**DHCR7, 7-dehydrocholesterol reductase in Chlorocebus sabaeus**

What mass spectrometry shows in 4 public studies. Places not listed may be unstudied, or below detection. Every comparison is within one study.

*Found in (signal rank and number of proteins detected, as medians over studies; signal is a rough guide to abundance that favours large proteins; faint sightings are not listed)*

- COS-7 cells; no. 800 of 7900 (1 study)
- Vero E6 cells; no. 2200 of 5100 (2 studies, 1600 to 2700)
- Vero E6 cells (Chlorocebus sabaeus with Severe acute respiratory syndrome coronavirus 2); no. 2600 of 4400 (3 studies, 2000 to 3100)